**CTSL2 – Cathepsin L2, Homo sapiens**

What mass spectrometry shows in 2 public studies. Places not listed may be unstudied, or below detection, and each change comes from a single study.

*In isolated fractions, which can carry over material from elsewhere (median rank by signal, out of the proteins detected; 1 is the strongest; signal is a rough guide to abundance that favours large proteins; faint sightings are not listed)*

• Man-13 embryonic stem cells, culture medium	no. 94 of 2300 (1 study)
• HBEC34-KT cells, culture medium	no. 340 of 1400 (1 study)
• NCI-H2081 cells, culture medium	no. 360 of 1400 (1 study)